## SIN3A – HDAC_interact domain-containing protein, Cavia porcellus [H0V6V0]

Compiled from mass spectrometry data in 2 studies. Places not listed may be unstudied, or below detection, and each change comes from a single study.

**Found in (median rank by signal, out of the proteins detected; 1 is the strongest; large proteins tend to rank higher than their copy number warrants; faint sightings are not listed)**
* retina [#1300 of 6600 (1 study)]
* choroid [#2000 of 6700 (1 study)]
* sclera [#2200 of 6100 (1 study)]

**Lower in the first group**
* aortic constriction plus isoproterenol heart failure vs sham control, in left ventricle free wall of guinea pig hearts: 1.4x (n=4)

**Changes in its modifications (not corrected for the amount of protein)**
* S861 phosphorylation (XP_003463626.1): aortic constriction plus isoproterenol heart failure vs sham control, in left ventricle free wall of guinea pig hearts: 1.5x higher (n=4)